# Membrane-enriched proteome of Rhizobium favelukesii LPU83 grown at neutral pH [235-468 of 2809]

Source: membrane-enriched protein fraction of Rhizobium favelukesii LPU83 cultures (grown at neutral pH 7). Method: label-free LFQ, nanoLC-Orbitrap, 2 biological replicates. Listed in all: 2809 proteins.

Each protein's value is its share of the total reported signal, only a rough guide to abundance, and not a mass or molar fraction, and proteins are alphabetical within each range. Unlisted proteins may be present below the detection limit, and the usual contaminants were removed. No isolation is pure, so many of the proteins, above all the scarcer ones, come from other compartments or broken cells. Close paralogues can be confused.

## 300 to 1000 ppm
* aapQ General L-amino acid transport system permease protein aapQ [W6RD63]
* acrF5 Multidrug resistance protein mdtB Multidrug transporter mdtB [W6RDT7]
* adk Adenylate kinase [W6R7K4]
* aidB Acyl-CoA dehydrogenase protein [W6R8W5]
* apt Adenine phosphoribosyltransferase [W6RBE2]
* argD Acetylornithine aminotransferase [W6R5U6]
* carA Carbamoyl-phosphate synthase small chain [W6RW78]
* clpP3 ATP-dependent Clp protease proteolytic subunit [W6RIH6]
* coaA Pantothenate kinase [W6RNC4]
* cobT1 Nicotinate-nucleotide--dimethylbenzimidazole phosphoribosyltransferase [W6RC23]
* cobT3 Cobalamin biosynthesis protein [W6RF68]
* cobW3 COBW domain-containing protein 2 Cobalamin synthetase W domain-containing protein 2 [W6REI5]
* cpaE Pilus assembly protein, response regulator protein [W6R4K5]
* cpaF Putative pilus assembly secretion ATP-binding protein [W6RAZ5]
* cyaA Adenylate cyclase protein [W6RBN3]
* cyoA Ubiquinol oxidase subunit 2 [W6RMR5]
* cysB Cysteine synthase A [W6R9B0]
* cysD1 Sulfate adenylyltransferase subunit 2 [W6RDL8]
* cysE Serine O-acetyltransferase [W6RBM2]
* cysI Sulfite reductase (NADPH) protein [G3GMT4]
* deoC Deoxyribose-phosphate aldolase [W6RNS3]
* dfp Bifunctional phosphopantothenoylcysteine decarboxylase/phosphopantothenate synthase [W6R6S6]
* dnaB Replicative DNA helicase [W6RRN3]
* dnaE1 DNA-directed DNA polymerase [W6R8U4]
* dnaJ1 Chaperone protein DnaJ [W6R3W2]
* dnaK Chaperone protein DnaK [H6UER1]
* dnaX DNA polymerase III subunits gamma and tau [W6R375]
* dppF1 Phosphate import ATP-binding protein pstB [W6R849]
* dxs1 1-deoxy-D-xylulose-5-phosphate synthase [W6R5Y7]
* eno Enolase [W6RV97]
* era GTPase Era [W6R6X8]
* exoK Glycoside hydrolase family protein [W6RXD2]
* exoL Putative glucosyltransferase protein [W6RGK9]
* exoM Glycosyl transferase family protein [W6RJ50]
* exoO Glycosyl transferase family protein [W6RDI3]
* exoV Putative ExoV-like protein [W6RLX9]
* exoY Undecaprenyl-phosphate galactose phosphotransferase [W6RXC6]
* fabA 3-hydroxydecanoyl-[acyl-carrier-protein] dehydratase [W6R3A4]
* fabG3 3-ketoacyl-(Acyl-carrier-protein) reductase NodG [W6R730]
* fbcB Cytochrome b [W6RCK7]
* frcC Fructose transport system permease protein [W6R749]
* ftsA Cell division protein FtsA [W6RHV5]
* galE5 UDP-glucose 4-epimerase [W6RG12]
* gatA Glutamyl-tRNA(Gln) amidotransferase subunit A [W6RFI8]
* gcd Glucose dehydrogenase [W6R7G6]
* gcvT3 Aminomethyltransferase [W6RCI6]
* glgA Glycogen synthase [W6RD75]
* glmS1 Glutamine--fructose-6-phosphate aminotransferase [isomerizing] [W6RH84]
* glmS3 Glucosamine-fructose-6-phosphateaminotransferase [W6REJ4]
* glnA1 Glutamine synthetase [W6RCY5]
* glnD Bifunctional uridylyltransferase/uridylyl-removing enzyme [W6R6Y9]
* glnE Glutamate-ammonia-ligase adenylyltransferase [W6R6S0]
* glpK3 Glycerol kinase [W6RCT9]
* gltA Citrate synthase [H6UER3]
* gltB3 Glutamate synthase (NADPH/NADH) large chain [W6RJY8]
* gpmA 2,3-bisphosphoglycerate-dependent phosphoglycerate mutase [W6R6E5]
* grlA Glutaredoxin [W6RCE0]
* gsiA1 Glutathione import ATP-binding protein GsiA [W6RMQ8]
* gst7 Glutathione S-transferase [W6R7U4]
* guaA3 GMP synthase [glutamine-hydrolyzing] [W6R417]
* gyaR1 Putative D-2-hydroxyacid dehydrogenase protein [W6R5V8]
* hbdA 3-hydroxybutyryl-CoA dehydrogenase [W6RF40]
* hflX GTPase HflX [W6RAA7]
* hisB Imidazoleglycerol-phosphate dehydratase [W6R311]
* hisC3 Histidinol-phosphate aminotransferase [W6RKS7]
* hmuV Hemin import ATP-binding protein HmuV [W6RD57]
* hppA Membrane-bound proton-translocating pyrophosphatase [W6R794]
* hslU ATP-dependent protease ATPase subunit HslU [W6R5R0]
* ilvH Acetolactate synthase 3 regulatory subunit [W6RBU2]
* ispB Octaprenyl-diphosphate synthase [W6R5V6]
* kdtA 3-deoxy-D-manno-octulosonic-acid transferase [W6R8C4]
* kefA Putative mscS family protein [W6R9Y6]
* kup Probable potassium transport system protein kup [W6RQH3]
* leuD 3-isopropylmalate dehydratase small subunit [W6REN1]
* lgtE Lacto-N-neotetraose biosynthesis glycosyltransferase lgtE [W6RE89]
* lipA3 Lipoyl synthase [W6RV87]
* livK Leu/Ile/Val-binding protein homolog 2 [W6REW5]
* livM High-affinity branched-chain amino acid transport system permease protein braE [W6RDC2]
* LPU83_0017 Poly(3-hydroxybutyrate) depolymerase [W6RAN0]
* LPU83_0028 Nucleotidyltransferase protein [W6R419]
* LPU83_0073 Putative semialdehyde dehydrogenase protein [W6R459]
* LPU83_0086 Putative SAM-dependent methyltransferase [W6R345]
* LPU83_0256 Putative peptide ABtransporter, substrate-binding protein [W6R4T0]
* LPU83_0322 Putative aldo/keto reductase family oxidoreductase [W6R6J7]
* LPU83_0379 Glutathione S-transferase protein [W6R430]
* LPU83_0560 Spermidine/putrescine import ATP-binding protein potA [W6R4I5]
* LPU83_0626 Protein smf [W6RC88]
* LPU83_0767 Inner membrane protein ybaL [W6R7W3]
* LPU83_0807 Putative UDP-N-acetylglucosamine-peptide N-acetylglucosaminyltransferase SEC [W6R7Z7]
* LPU83_0857 AsmA protein [W6R836]
* LPU83_0907 DUF937 domain-containing protein [W6RD33]
* LPU83_0921 L,D-TPase catalytic domain-containing protein [W6R5Q0]
* LPU83_1073 Putative sensory box/GGDEF family protein [W6R736]
* LPU83_1080 Putative hydrolase phosphatase protein [W6RQS2]
* LPU83_1202 Zinc transporter 5 ZnT-5 [W6RR40]
* LPU83_1279 Electron-transferring-flavoproteindehydrogenase [W6RE79]
* LPU83_1291 Undecaprenyl-phosphate 4-deoxy-4-formamido-L-arabinose transferase [W6R9B8]
* LPU83_1320 Ferredoxin-NAD+ reductase [W6R7W5]
* LPU83_1417 ATP-binding cassette, sub-family F, member 3 [W6R9N4]
* LPU83_1646 Aldo-keto reductase [W6R8R4]
* LPU83_1813 Orf_Bo015 [W6RBU0]
* LPU83_1817 Putative conserved protein [W6RT73]
* LPU83_1827 PilZ domain-containing protein [W6RT82]
* LPU83_1907 Soluble pyridine nucleotide transhydrogenase [W6RFV7]
* LPU83_1952 Putative conserved protein [W6RTH7]
* LPU83_2091 Putative conserved protein [W6RGB1]
* LPU83_2198 AsnC family transcriptional regulator [W6RC29]
* LPU83_2209 Iron ABC transporter nucleotide binding/ATPase protein [W6RU84]
* LPU83_2230 Short chain dehydrogenase [W6R9E2]
* LPU83_2240 Putative conserved protein [W6R9F3]
* LPU83_2596 Alpha/beta hydrolase fold [W6RD58]
* LPU83_2685 Stringent starvation protein B [W6RAN7]
* LPU83_2689 AsmA domain-containing protein [W6RVN6]
* LPU83_2779 Putative spermidine/putrescine transport system ATP-binding protein [W6RW19]
* LPU83_2955 Transmembrane protein [W6RWE9]
* LPU83_2956 Glutamine amidotransferase-like domain-containing protein [W6RBG5]
* LPU83_2986 Transmembrane protein [W6RBJ1]
* LPU83_2992 CREG-like beta-barrel domain-containing protein [W6RIJ0]
* LPU83_3005 Ancillary SecYEG translocon subunit [W6RWK1]
* LPU83_3058 Aldehyde dehydrogenase (NAD+) [W6RCX1]
* LPU83_3191 Cell envelope protein [W6RX50]
* LPU83_3214 DUF1134 domain-containing protein [W6RDD3]
* LPU83_3220 Cell surface glycoprotein 1 Outer layer protein B [W6REY4]
* LPU83_3463 Putative mscS family protein aq_812 [W6RCV2]
* LPU83_3481 ATP-binding cassette, subfamily B, bacterial [W6RFL8]
* LPU83_3486 MotA/TolQ/ExbB proton channel domain-containing protein [W6RFM4]
* LPU83_3549 Band 7 domain-containing protein [W6RJY1]
* LPU83_3568 N-formylglutamate amidohydrolase [W6RD50]
* LPU83_3611 Signal transduction histidine kinase [W6REG6]
* LPU83_3632 Vegetative incompatibility protein HET-E-1 [W6RG10]
* LPU83_3721 Multidrug efflux transporter protein [W6RET2]
* LPU83_3773 Putative transmembrane oxidoreductase protein [W6RYR5]
* LPU83_3776 Putative lipoprotein [W6REY6]
* LPU83_3777 Putative ErfK/YbiS/YhnG oxidoreductase [W6RGF3]
* LPU83_3834 Putative conserved protein [W6RYZ2]
* LPU83_3883 Putative conserved protein [W6RF95]
* LPU83_3936 Putative conserved protein [W6RE64]
* LPU83_4007 2-octaprenyl-6-methoxyphenol hydroxylase [W6RL37]
* LPU83_4042 Aldehyde dehydrogenase [W6REG0]
* LPU83_4073 Putative ABC transporter protein, ATP-binding and permease domains [W6RL92]
* LPU83_4182 Putative conserved protein [W6RZX5]
* LPU83_4184 Pyridoxal kinase [W6RLJ2]
* LPU83_pLPU83b_0274 Acyl-homoserine-lactone synthase [W6RHH6]
* LPU83_pLPU83b_0324 Putative replication protein A [W6S1H9]
* LPU83_pLPU83b_0437 Malonyl-CoA synthase [W6RGX1]
* LPU83_pLPU83d_0002 Plasmid partitioning protein RepB [W6RRA6]
* LPU83_pLPU83d_0136 ABC-type multidrug transport system, ATPase and permease component [W6RK66]
* LPU83_pLPU83d_0190 Plasmid partitioning protein RepB [W6S5N4]
* LPU83_pLPU83d_1361 Histidine kinase [W6S9C7]
* LPU83_pLPU83d_1390 Serine phosphatase RsbU, regulator of sigma subunit [W6RRI0]
* LPU83_pLPU83d_1393 Diguanylate cyclase (GGDEF) domain-containing protein [W6RVU6]
* LPU83_pLPU83d_1578 PAS domain S-box [W6RWI3]
* LPU83_pLPU83d_1820 NAD-binding D-isomer specific 2-hydroxyacid dehydrogenase [W6RSP8]
* lpxB Lipid-A-disaccharide synthase [W6RHH8]
* macB3 Macrolide export ATP-binding/permease protein [W6R8Y5]
* maf3 Maf-like protein maf3 [W6R579]
* matA Malonyl-CoA decarboxylase [W6S1X0]
* metF Methylenetetrahydrofolate reductase [W6RC37]
* minC Probable septum site-determining protein MinC [W6RRJ4]
* motB3 Chemotaxis protein motB Motility protein B [W6RE39]
* mrcA Penicillin-binding protein 1A [W6R7B3]
* mrp Iron-sulfur cluster carrier protein [W6R6R9]
* murB UDP-N-acetylenolpyruvoylglucosamine reductase [W6RC09]
* murE UDP-N-acetylmuramyl-tripeptide synthetase [W6RVV4]
* murG UDP-N-acetylglucosamine--N-acetylmuramyl-(pentapeptide) pyrophosphoryl-undecaprenol N-acetylglucosamine transferase [W6RVU0]
* mutS DNA mismatch repair protein MutS [W6R4B6]
* nadA Quinolinate synthase A [W6RW52]
* nadB L-aspartate oxidase [W6RQ46]
* nodT1 Nodulation protein T [W6RBX5]
* ntrB Two-component system, NtrC family, nitrogen regulation sensor histidine kinase GlnL [W6RHF6]
* ntrY Two-component system, NtrC family, nitrogen regulation sensor histidine kinase NtrY [W6RV76]
* nuoB NADH-quinone oxidoreductase subunit B [W6R8R9]
* nuoC NADH-quinone oxidoreductase subunit C [W6RAC5]
* obgE GTPase Obg [W6REQ5]
* old Overcoming lysogenization defect protein [W6RA10]
* pal Outer membrane lipoprotein omp16 Minor outer membrane protein omp16 [W6RCR7]
* parB Putative chromosome-partitioning protein parB [W6RG52]
* pepA Probable cytosol aminopeptidase [W6R9M8]
* phaC Polyhydroxyalkanoate synthase [W6R8L4]
* phbA Acetyl-CoA C-acetyltransferase [W6RLA1]
* pheT Phenylalanine--tRNA ligase beta subunit [W6RBC5]
* pitX Putative pit accessory protein [W6RIT2]
* plsC Phospholipid/glycerol acyltransferase [W6RF55]
* plsX Phosphate acyltransferase [W6RRZ6]
* pmtA Phosphatidylethanolamine N-methyltransferase/phosphatidyl-N-methylethanolamine N-methyltransferase protein [W6R535]
* pnp Polyribonucleotide nucleotidyltransferase [W6RNJ2]
* prfC Peptide chain release factor 3 [W6RBL3]
* prsD Type I secretion system ATP-binding protein PrsD [W6RNX4]
* psd Phosphatidylserine decarboxylase proenzyme [W6R808]
* pstB Phosphate import ATP-binding protein PstB [W6R5U1]
* psuG Pseudouridine-5-phosphate glycosidase [W6RGU9]
* ptxR LysR family transcriptional regulator [W6RDC5]
* purM Phosphoribosylformylglycinamidine cyclo-ligase [W6REL5]
* purQ Phosphoribosylformylglycinamidine synthase subunit PurQ [W6RGW7]
* recJ Single-stranded-DNA-specific exonuclease [W6RTG5]
* relA GTP pyrophosphokinase [W6RRI9]
* repA3 Putative replication protein A [W6RLN2]
* ribA 3,4-dihydroxy-2-butanone 4-phosphate synthase [W6RQM7]
* rlmE Ribosomal RNA large subunit methyltransferase E [W6R861]
* rluB1 Pseudouridine synthase [W6RD70]
* rplT 50S ribosomal protein L20 [W6RNY3]
* rplX 50S ribosomal protein L24 [W6R7J2]
* rpmA 50S ribosomal protein L27 [W6RZS3]
* rpmD 50S ribosomal protein L30 [W6R8M5]
* rpmG 50S ribosomal protein L33 [W6R7T3]
* rpsN 30S ribosomal protein S14 [W6R8M0]
* rpsQ 30S ribosomal protein S17 [W6RA46]
* rpsS 30S ribosomal protein S19 [W6RA41]
* sdhB Succinate dehydrogenase iron-sulfur subunit [W6RFD3]
* secD3 Protein-export membrane protein [W6RTC9]
* secY Protein translocase subunit SecY [W6RSJ1]
* serS Serine--tRNA ligase [W6RB36]
* sfuC Fe(3+) ions import ATP-binding protein FbpC [W6RL62]
* smc Chromosome partition protein Smc [W6RDK6]
* sohB Peptidase S49 [W6RQI8]
* srpB Solvent-resistant pump membrane transporter srpB [W6RC83]
* sseA Sulfurtransferase [W6R8D0]
* suhB3 Extragenic suppressor protein SuhB [W6RXY2]
* tal Transaldolase [W6RG85]
* tdk Thymidine kinase [W6RCQ1]
* thuB Inositol 2-dehydrogenase/D-chiro-inositol 3-dehydrogenase [W6RDV4]
* tolB3 Protein TolB [W6RJL1]
* tolR Biopolymer transport protein exbD [W6RFH4]
* topA DNA topoisomerase 1 [W6RSU7]
* trmB tRNA (guanine-N(7)-)-methyltransferase [W6RP92]
* trpB Tryptophan synthase beta chain [W6R2Y8]
* trpD Anthranilate phosphoribosyltransferase [W6RH66]
* trpE Anthranilate synthase [W6RWH3]
* trxA1 Thioredoxin [W6RNB1]
* Ttn Titin [W6RUG7]
* ubiB Probable protein kinase UbiB [W6RBN9]
* upp Uracil phosphoribosyltransferase [W6R668]
* uvrB UvrABC system protein B [W6RU40]
* yurJ Putative ABC transporter ATP-binding protein YurJ [W6RNW5]